Proteins of the testis in newly emerged adult yellow mealworm beetles (Tenebrio molitor) [1-250 of 1503]

Testes were dissected from adult male yellow mealworm beetles one day after eclosion from the pupa. These newly emerged males belong to a time course that also sampled 20 and 50 days after eclosion, spanning the peak and later phases of adult reproduction. Proteins were identified by label-free mass spectrometry against the Tenebrio molitor protein database.

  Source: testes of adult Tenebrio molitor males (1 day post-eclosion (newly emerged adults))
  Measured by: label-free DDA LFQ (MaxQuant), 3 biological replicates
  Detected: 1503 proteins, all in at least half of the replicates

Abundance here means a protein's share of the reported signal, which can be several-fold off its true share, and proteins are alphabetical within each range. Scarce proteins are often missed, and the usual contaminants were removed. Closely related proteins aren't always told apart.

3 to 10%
{"gene or accession": "XP_068896950.1", "description": "uncharacterized protein"}
{"gene or accession": "XP_068906720.1", "description": "uncharacterized protein"}
{"gene or accession": "XP_068906914.1", "description": "protein lethal(2)essential for life-like"}

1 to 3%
{"id": "XP_068893696.1", "name": "tubulin beta chain"}
{"id": "XP_068896544.1", "name": "uncharacterized protein"}
{"id": "XP_068899076.1", "name": "putative protein FAM10A4"}
{"id": "XP_068908812.1", "name": "myosin light chain 1-like"}
{"id": "XP_068910545.1", "name": "microtubule-associated protein Jupiter-like"}
{"id": "XP_068911238.1", "name": "cytosol aminopeptidase-like"}
{"id": "XP_068913137.1", "name": "uncharacterized protein"}
{"id": "XP_068915327.1", "name": "neurofilament heavy polypeptide-like"}
{"id": "XP_068918237.1", "name": "10 kDa heat shock protein, mitochondrial-like"}

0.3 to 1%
{"gene or accession": "XP_068893153.1", "protein name": "B1 protein-like"}
{"gene or accession": "XP_068893158.1", "protein name": "B2 protein-like"}
{"gene or accession": "XP_068893681.1", "protein name": "tubulin beta-3 chain"}
{"gene or accession": "XP_068894667.1", "protein name": "uncharacterized protein"}
{"gene or accession": "XP_068894971.1", "protein name": "uncharacterized protein"}
{"gene or accession": "XP_068895086.1", "protein name": "cytochrome c oxidase subunit 5B, mitochondrial-like"}
{"gene or accession": "XP_068895251.1", "protein name": "peptidyl-prolyl cis-trans isomerase Fkbp12"}
{"gene or accession": "XP_068897227.1", "protein name": "A-kinase anchor protein 200-like"}
{"gene or accession": "XP_068898317.1", "protein name": "superoxide dismutase"}
{"gene or accession": "XP_068898462.1", "protein name": "myosin regulatory light chain 2"}
{"gene or accession": "XP_068898527.1", "protein name": "uncharacterized protein"}
{"gene or accession": "XP_068898590.1", "protein name": "calreticulin"}
{"gene or accession": "XP_068898932.1", "protein name": "mucin-2-like isoform X1"}
{"gene or accession": "XP_068898948.1", "protein name": "uncharacterized protein"}
{"gene or accession": "XP_068899242.1", "protein name": "transcription factor BTF3 homolog 4"}
{"gene or accession": "XP_068899771.1", "protein name": "apolipophorin-3b-like"}
{"gene or accession": "XP_068899777.1", "protein name": "thioredoxin-2"}
{"gene or accession": "XP_068899951.1", "protein name": "fatty acid-binding protein, muscle isoform X3"}
{"gene or accession": "XP_068900086.1", "protein name": "neurofilament heavy polypeptide-like isoform X2"}
{"gene or accession": "XP_068902159.1", "protein name": "large ribosomal subunit protein P2"}
{"gene or accession": "XP_068902820.1", "protein name": "heat shock protein 60A-like"}
{"gene or accession": "XP_068903734.1", "protein name": "10 kDa heat shock protein, mitochondrial"}
{"gene or accession": "XP_068904492.1", "protein name": "large ribosomal subunit protein P1"}
{"gene or accession": "XP_068906052.1", "protein name": "actin, muscle"}
{"gene or accession": "XP_068906823.1", "protein name": "peroxiredoxin-5, mitochondrial"}
{"gene or accession": "XP_068908408.1", "protein name": "nucleosome assembly protein 1-like 1 isoform X2"}
{"gene or accession": "XP_068908415.1", "protein name": "superoxide dismutase"}
{"gene or accession": "XP_068909043.1", "protein name": "c-Myc-binding protein homolog"}
{"gene or accession": "XP_068910015.1", "protein name": "calmodulin isoform X2"}
{"gene or accession": "XP_068910316.1", "protein name": "endoplasmic reticulum chaperone BiP"}
{"gene or accession": "XP_068910644.1", "protein name": "aldo-keto reductase family 1 member B1-like"}
{"gene or accession": "XP_068910722.1", "protein name": "peroxiredoxin-6-like"}
{"gene or accession": "XP_068910743.1", "protein name": "tubulin alpha-1 chain"}
{"gene or accession": "XP_068910904.1", "protein name": "small ubiquitin-related modifier 3"}
{"gene or accession": "XP_068911730.1", "protein name": "B1 protein-like"}
{"gene or accession": "XP_068911961.1", "protein name": "tropomyosin-1 isoform X2"}
{"gene or accession": "XP_068912031.1", "protein name": "B1 protein-like"}
{"gene or accession": "XP_068913056.1", "protein name": "heat shock 70 kDa protein cognate 4"}
{"gene or accession": "XP_068913334.1", "protein name": "hexamerin-1.1-like"}
{"gene or accession": "XP_068913337.1", "protein name": "hexamerin-like"}
{"gene or accession": "XP_068913775.1", "protein name": "uncharacterized protein"}
{"gene or accession": "XP_068913998.1", "protein name": "protein lethal(2)essential for life-like"}
{"gene or accession": "XP_068914474.1", "protein name": "eukaryotic translation initiation factor 5A"}
{"gene or accession": "XP_068914541.1", "protein name": "transforming growth factor beta-1-induced transcript 1 protein-like isoform X3"}
{"gene or accession": "XP_068914944.1", "protein name": "cytosol aminopeptidase-like"}
{"gene or accession": "XP_068916899.1", "protein name": "arginine kinase"}
{"gene or accession": "XP_068917385.1", "protein name": "cytochrome c oxidase subunit 6B1-like isoform X2"}
{"gene or accession": "XP_068918374.1", "protein name": "thioredoxin, mitochondrial-like"}

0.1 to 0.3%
{"gene or accession": "XP_068892405.1", "description": "methylosome subunit pICln"}
{"gene or accession": "XP_068892560.1", "description": "ubiquitin-conjugating enzyme E2 G2"}
{"gene or accession": "XP_068893092.1", "description": "catalase-like"}
{"gene or accession": "XP_068893367.1", "description": "allergen Tha p 1-like"}
{"gene or accession": "XP_068893373.1", "description": "myosin-2 essential light chain isoform X2"}
{"gene or accession": "XP_068893374.1", "description": "adenosine 5-monophosphoramidase HINT1"}
{"gene or accession": "XP_068893391.1", "description": "protein CDV3 homolog"}
{"gene or accession": "XP_068893620.1", "description": "RNA-binding protein Rsf1-like isoform X3"}
{"gene or accession": "XP_068894146.1", "description": "TSC22 domain family protein 1 isoform X2"}
{"gene or accession": "XP_068894539.1", "description": "histone H2A"}
{"gene or accession": "XP_068894589.1", "description": "gamma-glutamyl hydrolase-like isoform X4"}
{"gene or accession": "XP_068894661.1", "description": "cytochrome b-c1 complex subunit 7-like"}
{"gene or accession": "XP_068894662.1", "description": "dynein light chain roadblock-type 2"}
{"gene or accession": "XP_068894817.1", "description": "protein D2-like"}
{"gene or accession": "XP_068895162.1", "description": "nascent polypeptide-associated complex subunit alpha"}
{"gene or accession": "XP_068895503.1", "description": "small ribosomal subunit protein eS12"}
{"gene or accession": "XP_068895604.1", "description": "histone H2B"}
{"gene or accession": "XP_068895986.1", "description": "peptidyl-prolyl cis-trans isomerase B"}
{"gene or accession": "XP_068896224.1", "description": "digestive cysteine proteinase 1-like isoform X3"}
{"gene or accession": "XP_068896273.1", "description": "ATP synthase-coupling factor 6, mitochondrial"}
{"gene or accession": "XP_068896399.1", "description": "tenecin-3-like"}
{"gene or accession": "XP_068896758.1", "description": "1,5-anhydro-D-fructose reductase-like"}
{"gene or accession": "XP_068896871.1", "description": "glucocorticoid-induced transcript 1 protein-like isoform X2"}
{"gene or accession": "XP_068896881.1", "description": "protein disulfide-isomerase"}
{"gene or accession": "XP_068897213.1", "description": "titin-like isoform X1"}
{"gene or accession": "XP_068897466.1", "description": "putative acyl-CoA-binding protein"}
{"gene or accession": "XP_068898939.1", "description": "ice nucleation protein-like isoform X1"}
{"gene or accession": "XP_068899373.1", "description": "sperm flagellar protein 1-like"}
{"gene or accession": "XP_068899484.1", "description": "small ribosomal subunit protein eS21"}
{"gene or accession": "XP_068899611.1", "description": "nucleoplasmin-like protein isoform X2"}
{"gene or accession": "XP_068899628.1", "description": "uncharacterized protein"}
{"gene or accession": "XP_068899775.1", "description": "ubiquitin-conjugating enzyme E2 L3"}
{"gene or accession": "XP_068899839.1", "description": "transcription factor mef2A-like isoform X3"}
{"gene or accession": "XP_068900034.1", "description": "GILT-like protein 1"}
{"gene or accession": "XP_068900149.1", "description": "14-3-3 protein epsilon"}
{"gene or accession": "XP_068900380.1", "description": "UV excision repair protein RAD23 homolog B"}
{"gene or accession": "XP_068900412.1", "description": "myotrophin"}
{"gene or accession": "XP_068900714.1", "description": "peroxiredoxin 2-like"}
{"gene or accession": "XP_068900912.1", "description": "uncharacterized protein"}
{"gene or accession": "XP_068901022.1", "description": "glutathione S-transferase-like isoform X2"}
{"gene or accession": "XP_068901281.1", "description": "fructose-bisphosphate aldolase isoform X2"}
{"gene or accession": "XP_068901716.1", "description": "ubiquitin carboxyl-terminal hydrolase"}
{"gene or accession": "XP_068901942.1", "description": "cytochrome b-c1 complex subunit 6, mitochondrial"}
{"gene or accession": "XP_068902002.1", "description": "ATP synthase subunit beta, mitochondrial"}
{"gene or accession": "XP_068902010.1", "description": "low molecular weight phosphotyrosine protein phosphatase 1-like"}
{"gene or accession": "XP_068902157.1", "description": "protein dj-1beta"}
{"gene or accession": "XP_068902272.1", "description": "apolipophorins"}
{"gene or accession": "XP_068903047.1", "description": "heat shock protein 83"}
{"gene or accession": "XP_068903095.1", "description": "Y-box factor homolog isoform X1"}
{"gene or accession": "XP_068903133.1", "description": "co-chaperone protein daf-41"}
{"gene or accession": "XP_068903517.1", "description": "adenylate kinase isoenzyme 1-like isoform X3"}
{"gene or accession": "XP_068903535.1", "description": "hsp90 co-chaperone Cdc37"}
{"gene or accession": "XP_068903685.1", "description": "endocuticle structural glycoprotein SgAbd-2-like"}
{"gene or accession": "XP_068903887.1", "description": "ATP synthase subunit delta, mitochondrial"}
{"gene or accession": "XP_068904208.1", "description": "fumarate hydratase, mitochondrial-like"}
{"gene or accession": "XP_068904470.1", "description": "elongation factor 1-alpha-like"}
{"gene or accession": "XP_068904898.1", "description": "four and a half LIM domains protein 2 isoform X6"}
{"gene or accession": "XP_068905290.1", "description": "protein D2-like"}
{"gene or accession": "XP_068905306.1", "description": "insulin-like growth factor 2 mRNA-binding protein 1 isoform X11"}
{"gene or accession": "XP_068905429.1", "description": "dnaJ homolog subfamily A member 2-like"}
{"gene or accession": "XP_068905816.1", "description": "outer dense fiber protein 2-like"}
{"gene or accession": "XP_068905874.1", "description": "nucleolar protein 58-like"}
{"gene or accession": "XP_068906103.1", "description": "protein lethal(2)essential for life-like"}
{"gene or accession": "XP_068906549.1", "description": "protein elav-like"}
{"gene or accession": "XP_068906581.1", "description": "uncharacterized protein"}
{"gene or accession": "XP_068906828.1", "description": "ecdysteroid-regulated 16 kDa protein-like"}
{"gene or accession": "XP_068907245.1", "description": "protein-L-isoaspartate(D-aspartate) O-methyltransferase isoform X1"}
{"gene or accession": "XP_068907843.1", "description": "triosephosphate isomerase isoform X1"}
{"gene or accession": "XP_068907896.1", "description": "uncharacterized protein"}
{"gene or accession": "XP_068907983.1", "description": "uncharacterized protein"}
{"gene or accession": "XP_068908592.1", "description": "muscle-specific protein 20"}
{"gene or accession": "XP_068908668.1", "description": "prosaposin isoform X3"}
{"gene or accession": "XP_068908807.1", "description": "uncharacterized protein"}
{"gene or accession": "XP_068908962.1", "description": "grpE protein homolog, mitochondrial"}
{"gene or accession": "XP_068908969.1", "description": "uncharacterized protein Df31"}
{"gene or accession": "XP_068909278.1", "description": "heat shock 70 kDa protein cognate 5"}
{"gene or accession": "XP_068909739.1", "description": "uncharacterized protein"}
{"gene or accession": "XP_068910254.1", "description": "peptidyl-prolyl cis-trans isomerase-like"}
{"gene or accession": "XP_068910280.1", "description": "protein CutA homolog isoform X2"}
{"gene or accession": "XP_068910514.1", "description": "troponin T, skeletal muscle-like isoform X2"}
{"gene or accession": "XP_068910841.1", "description": "larval cuticle protein A3A-like"}
{"gene or accession": "XP_068910957.1", "description": "RNA-binding protein squid isoform X1"}
{"gene or accession": "XP_068911375.1", "description": "epidermal growth factor-like protein"}
{"gene or accession": "XP_068911701.1", "description": "tubulin alpha chain-like"}
{"gene or accession": "XP_068911728.1", "description": "B1 protein-like isoform X1"}
{"gene or accession": "XP_068911888.1", "description": "cilia- and flagella-associated protein 43"}
{"gene or accession": "XP_068912029.1", "description": "B1 protein-like"}
{"gene or accession": "XP_068912265.1", "description": "cathepsin L1-like"}
{"gene or accession": "XP_068913512.1", "description": "acyl carrier protein isoform X2"}
{"gene or accession": "XP_068913764.1", "description": "stabilizer of axonemal microtubules 1"}
{"gene or accession": "XP_068913960.1", "description": "uncharacterized protein"}
{"gene or accession": "XP_068914795.1", "description": "actin-5C"}
{"gene or accession": "XP_068915003.1", "description": "elongation factor 1-beta-like"}
{"gene or accession": "XP_068915563.1", "description": "uncharacterized protein"}
{"gene or accession": "XP_068915716.1", "description": "coiled-coil-helix-coiled-coil-helix domain-containing protein 2 isoform X1"}
{"gene or accession": "XP_068916085.1", "description": "ATPase inhibitor mai-2, mitochondrial-like isoform X2"}
{"gene or accession": "XP_068916333.1", "description": "elongation factor 1-alpha"}
{"gene or accession": "XP_068917300.1", "description": "FK506-binding protein 2"}
{"gene or accession": "XP_068917596.1", "description": "cytochrome c oxidase subunit 5A, mitochondrial"}
{"gene or accession": "XP_068917712.1", "description": "phosphoglycerate mutase 1-like"}
{"gene or accession": "XP_068917927.1", "description": "programmed cell death protein 5"}
{"gene or accession": "XP_068918366.1", "description": "pyrimidodiazepine synthase-like"}

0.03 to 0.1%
{"id": "XP_068892680.1", "name": "anamorsin homolog"}
{"id": "XP_068893020.1", "name": "jupiter microtubule associated homolog 1-like"}
{"id": "XP_068893076.1", "name": "farnesyl pyrophosphate synthase isoform X2"}
{"id": "XP_068893202.1", "name": "cathepsin B-like"}
{"id": "XP_068893266.1", "name": "uncharacterized protein"}
{"id": "XP_068893514.1", "name": "ejaculatory bulb-specific protein 3-like"}
{"id": "XP_068893717.1", "name": "tubulin beta-1 chain"}
{"id": "XP_068893771.1", "name": "3-ketoacyl-CoA thiolase, mitochondrial"}
{"id": "XP_068894039.1", "name": "NADH dehydrogenase [ubiquinone] 1 alpha subcomplex subunit 8"}
{"id": "XP_068894222.1", "name": "ciliary microtubule associated protein 1A-like"}
{"id": "XP_068894419.1", "name": "histone H4"}
{"id": "XP_068894658.1", "name": "ras-related protein Rab-1A"}
{"id": "XP_068894691.1", "name": "digestive cysteine proteinase 2"}
{"id": "XP_068894753.1", "name": "UMP-CMP kinase-like"}
{"id": "XP_068895765.1", "name": "NADH dehydrogenase [ubiquinone] iron-sulfur protein 5"}
{"id": "XP_068896988.1", "name": "troponin C-like"}
{"id": "XP_068897398.1", "name": "uncharacterized protein"}
{"id": "XP_068897595.1", "name": "stress-induced-phosphoprotein 1"}
{"id": "XP_068898335.1", "name": "kelch-like protein 10"}
{"id": "XP_068899052.1", "name": "uncharacterized protein"}
{"id": "XP_068899202.1", "name": "troponin C"}
{"id": "XP_068899522.1", "name": "peroxiredoxin 2-like"}
{"id": "XP_068899969.1", "name": "NADH-ubiquinone oxidoreductase subunit 8"}
{"id": "XP_068900128.1", "name": "phosphoglycerate kinase isoform X1"}
{"id": "XP_068900790.1", "name": "prefoldin subunit 6"}
{"id": "XP_068901240.1", "name": "chromobox protein homolog 3-like"}
{"id": "XP_068901241.1", "name": "macrophage migration inhibitory factor homolog"}
{"id": "XP_068902406.1", "name": "mesencephalic astrocyte-derived neurotrophic factor homolog"}
{"id": "XP_068902943.1", "name": "probable chitinase 10"}
{"id": "XP_068903497.1", "name": "vitellogenin-5-like"}
{"id": "XP_068903665.1", "name": "probable NADH dehydrogenase [ubiquinone] iron-sulfur protein 6, mitochondrial"}
{"id": "XP_068903673.1", "name": "tumor protein D54 isoform X5"}
{"id": "XP_068903733.1", "name": "NADH dehydrogenase [ubiquinone] 1 alpha subcomplex subunit 7-like"}
{"id": "XP_068904179.1", "name": "translationally-controlled tumor protein homolog"}
{"id": "XP_068904854.1", "name": "elongation factor Ts, mitochondrial"}
{"id": "XP_068904991.1", "name": "profilin"}
{"id": "XP_068905048.1", "name": "SH3 domain-binding glutamic acid-rich protein homolog"}
{"id": "XP_068905053.1", "name": "inter-alpha-trypsin inhibitor heavy chain H4-like isoform X5"}
{"id": "XP_068905083.1", "name": "endocuticle structural glycoprotein SgAbd-5-like isoform X2"}
{"id": "XP_068905224.1", "name": "peroxiredoxin-6"}
{"id": "XP_068905266.1", "name": "microtubule nucleation factor SSNA1-like isoform X1"}
{"id": "XP_068905280.1", "name": "prefoldin subunit 1"}
{"id": "XP_068905556.1", "name": "PDZ and LIM domain protein 3 isoform X2"}
{"id": "XP_068906111.1", "name": "probable cytochrome P450 301a1, mitochondrial"}
{"id": "XP_068906378.1", "name": "uncharacterized protein"}
{"id": "XP_068906508.1", "name": "calumenin"}
{"id": "XP_068906872.1", "name": "uncharacterized monothiol glutaredoxin ycf64-like"}
{"id": "XP_068907776.1", "name": "transcription factor SPT20 homolog"}
{"id": "XP_068908015.1", "name": "uncharacterized protein"}
{"id": "XP_068908052.1", "name": "uncharacterized protein Atox1"}
{"id": "XP_068908142.1", "name": "clathrin light chain"}
{"id": "XP_068908200.1", "name": "succinate dehydrogenase [ubiquinone] flavoprotein subunit, mitochondrial-like"}
{"id": "XP_068908685.1", "name": "sorting nexin-6 isoform X2"}
{"id": "XP_068908955.1", "name": "lysosomal aspartic protease-like"}
{"id": "XP_068908963.1", "name": "ras-related protein Rab-11A"}
{"id": "XP_068909879.1", "name": "tubulin-folding cofactor B"}
{"id": "XP_068909963.1", "name": "ubiquitin-ribosomal protein eS31 fusion protein"}
{"id": "XP_068910399.1", "name": "14 kDa phosphohistidine phosphatase-like"}
{"id": "XP_068910512.1", "name": "ras GTPase-activating protein-binding protein 2 isoform X5"}
{"id": "XP_068910539.1", "name": "programmed cell death protein 4"}
{"id": "XP_068910624.1", "name": "NADP-dependent malic enzyme"}
{"id": "XP_068910641.1", "name": "aldo-keto reductase family 1 member B1-like isoform X2"}
{"id": "XP_068911039.1", "name": "thioredoxin domain-containing protein 5 homolog isoform X2"}
{"id": "XP_068911407.1", "name": "CIMIP2 protein CG18335-like"}
{"id": "XP_068911533.1", "name": "prefoldin subunit 5"}
{"id": "XP_068911582.1", "name": "tubulin-specific chaperone A"}
{"id": "XP_068911731.1", "name": "B1 protein-like"}
{"id": "XP_068911819.1", "name": "ornithine aminotransferase, mitochondrial isoform X2"}
{"id": "XP_068912145.1", "name": "interaptin-like isoform X2"}
{"id": "XP_068913074.1", "name": "26S proteasome non-ATPase regulatory subunit 4 isoform X2"}
{"id": "XP_068913588.1", "name": "tol-Pal system protein TolA-like"}
{"id": "XP_068913690.1", "name": "deoxyhypusine hydroxylase"}
{"id": "XP_068913767.1", "name": "enoyl-CoA hydratase, mitochondrial"}
{"id": "XP_068913774.1", "name": "GMP synthase [glutamine-hydrolyzing] isoform X2"}
{"id": "XP_068913807.1", "name": "small ribosomal subunit protein uS2"}
{"id": "XP_068914535.1", "name": "superoxide dismutase"}
{"id": "XP_068914812.1", "name": "lysozyme-like"}
{"id": "XP_068915212.1", "name": "cytochrome c-2"}
{"id": "XP_068915460.1", "name": "heat shock protein 68-like"}
{"id": "XP_068915769.1", "name": "serine protease inhibitor I/II-like"}
{"id": "XP_068915806.1", "name": "hydroxyacylglutathione hydrolase, mitochondrial isoform X1"}
{"id": "XP_068917018.1", "name": "protein disulfide-isomerase A3"}
{"id": "XP_068917245.1", "name": "14-3-3 protein zeta isoform X1"}
{"id": "XP_068917448.1", "name": "phosphatidylethanolamine-binding protein homolog F40A3.3-like isoform X2"}
{"id": "XP_068917533.1", "name": "tektin-3-like isoform X3"}
{"id": "XP_068917598.1", "name": "NADH dehydrogenase [ubiquinone] flavoprotein 2, mitochondrial"}
{"id": "XP_068917875.1", "name": "peptidyl-prolyl cis-trans isomerase NIMA-interacting 1"}
{"id": "XP_068918299.1", "name": "cold shock domain-containing protein CG9705"}

Many of the most abundant entries are uncharacterized proteins, alongside germline- and sperm-associated candidates such as a beta tubulin, the microtubule-associated protein Jupiter, and cytosol aminopeptidase-like proteins of the leucyl aminopeptidase family. Hemolymph proteins (B1- and B2-like proteins, apolipophorin-3, hexamerin) and muscle proteins (myosin light chains, arginine kinase, muscle actin) are also prominent. These most likely reflect hemolymph bathing the organ and the muscular sheath around it, rather than the germ cells themselves. Values are each protein's share of the total measured intensity in the sample, not absolute amounts.